# ymjA, Uncharacterized protein YmjA in Escherichia coli

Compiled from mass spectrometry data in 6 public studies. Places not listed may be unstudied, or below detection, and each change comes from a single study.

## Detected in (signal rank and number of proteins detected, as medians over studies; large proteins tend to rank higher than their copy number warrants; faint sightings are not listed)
cultured cells	#1200 of 2000 (4 studies, 860 to 1800)

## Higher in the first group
tusA deletion vs wild type, in Escherichia coli BW25113 cells grown anaerobically in LB with nitrate: 1.6-fold (n=3)

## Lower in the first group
evolved K4Me1 vs K4e parental strain, during mevalonate production, in engineered formatotrophic Escherichia coli K4 strains carrying the mevalonate pathway plasmid: 15-fold (n=4)
evolved K4Me2 vs K4e parental strain, during mevalonate production, in engineered formatotrophic Escherichia coli K4 strains carrying the mevalonate pathway plasmid: 15-fold (n=4)
glucose plus casamino acids vs glucose only, argR deletion, in Escherichia coli BW25113 cells grown in M9 minimal medium: 1.8-fold (n=3)
glucose plus casamino acids vs glucose only, strain LY177, in Escherichia coli cells grown in M9 minimal medium: 1.7-fold (n=3)